TG 18:0_38:6

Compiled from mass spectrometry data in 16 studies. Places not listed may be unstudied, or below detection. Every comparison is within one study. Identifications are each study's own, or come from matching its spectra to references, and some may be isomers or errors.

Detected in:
* blood plasma (Homo sapiens): 4 studies
* liver (Mus musculus): 2 studies
* blood serum (Homo sapiens): 1 study
* umbilical cord blood plasma (Homo sapiens): 1 study
* MCF-7 cells (Homo sapiens): 1 study
* T-47D cells (Homo sapiens): 1 study
* feces (Homo sapiens): 1 study
* A549 cells (Homo sapiens): 1 study
* bone marrow-derived macrophages (Mus musculus): 1 study
* liver tumor (Mus musculus): 1 study
* blood plasma (Mus musculus): 1 study
* white adipose tissue (Myotis lucifugus): 1 study
* liver (Rattus norvegicus): 1 study

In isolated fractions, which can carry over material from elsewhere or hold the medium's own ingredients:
* SH-SY5Y cells, endolysosomes (Homo sapiens): 1 study

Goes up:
* long-chain triglyceride ketogenic diet vs control diet [plasma of mice bearing A375 human melanoma xenografts]: 3.1-fold (n=11)
* LCT-MCT ketogenic diet vs control diet [plasma of mice bearing A375 human melanoma xenografts]: 3-fold (n=10)
* long-chain triglyceride ketogenic diet vs control diet [plasma of mice bearing WM3000 human melanoma xenografts]: 2.9-fold (n=12)
* LCT-MCT ketogenic diet vs control diet [plasma of mice bearing WM3000 human melanoma xenografts]: 3.3-fold (n=12); this study has 4 more such comparisons
* acetylated LDL preload vs untreated [bone marrow-derived macrophages from male C57BL/6J mice]: 25-fold (n=4)
* TLR3 ligand (48 h) vs untreated [bone marrow-derived macrophages from male C57BL/6J mice]: 28-fold (n=4)
* TLR4 ligand (48 h) vs untreated [bone marrow-derived macrophages from male C57BL/6J mice]: 46-fold (n=4)
* TLR3 ligand (48 h) vs no ligand, both preloaded with acetylated LDL [bone marrow-derived macrophages from male C57BL/6J mice]: 4-fold (n=4); this study has 2 more such comparisons
* TLR3 ligand (24 h) vs untreated [bone marrow-derived macrophages differentiated in culture from C57BL/6J mice]: 7.3-fold (n=4)
* TLR4 ligand (24 h) vs untreated [bone marrow-derived macrophages differentiated in culture from C57BL/6J mice]: 4.7-fold (n=4)
* TLR3 ligand (48 h) vs untreated [bone marrow-derived macrophages differentiated in culture from C57BL/6J mice]: 26-fold (n=4)
* TLR4 ligand (48 h) vs untreated [bone marrow-derived macrophages differentiated in culture from C57BL/6J mice]: 15-fold (n=4)
* TLR7 ligand (48 h) vs untreated [bone marrow-derived macrophages differentiated in culture from C57BL/6J mice]: 2.1-fold (n=4)
* TLR3 ligand (48 h) vs untreated [bone marrow-derived macrophages from C57BL/6J mice]: 59-fold (n=4)
* TLR4 ligand (48 h) vs untreated [bone marrow-derived macrophages from C57BL/6J mice]: 20-fold (n=4)
* TLR7 ligand (48 h) vs untreated [bone marrow-derived macrophages from C57BL/6J mice]: 9.2-fold (n=4)
* TLR9 ligand (48 h) vs untreated [bone marrow-derived macrophages from C57BL/6J mice]: 2.9-fold (n=4)
* TLR4 ligand (48 h) vs untreated, in MyD88 knockout [bone marrow-derived macrophages from C57BL/6J mice]: 3.3-fold (n=4)
* interferon-beta vs untreated [bone marrow-derived macrophages from C57BL/6J mice, wild-type]: 1.5-fold (n=4)
* interferon-gamma vs untreated [bone marrow-derived macrophages from C57BL/6J mice, wild-type]: 1.9-fold (n=4)
* TLR3 ligand vs untreated [bone marrow-derived macrophages from C57BL/6J mice, wild-type]: 20-fold (n=4)
* TLR4 ligand vs untreated [bone marrow-derived macrophages from C57BL/6J mice, wild-type]: 6.6-fold (n=4); this study has 2 more such comparisons
* high fat diet vs control diet, both PBS injected [liver of adult male C57BL/6N mice]: 7.7-fold (n=4)
* tumor vs adjacent liver, high fat diet with diethylnitrosamine [hepatocellular carcinoma tumor tissue of adult male C57BL/6N mice vs liver of adult male C57BL/6N mice]: 3.5-fold (n=4)
* giredestrant (1 nM, 7 days) vs DMSO [human MCF-7 breast cancer cells]: 2.8-fold (n=4)
* palbociclib (200 nM, 7 days) vs DMSO [human MCF-7 breast cancer cells]: 1.7-fold (n=4)
* giredestrant plus palbociclib (7 days) vs DMSO [human MCF-7 breast cancer cells]: 7.7-fold (n=4)

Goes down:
* TLR2 ligand (48 h) vs untreated [bone marrow-derived macrophages from male C57BL/6J mice]: quantified only in untreated (n=4)
* TLR9 ligand (48 h) vs untreated [bone marrow-derived macrophages from male C57BL/6J mice]: quantified only in untreated (n=4)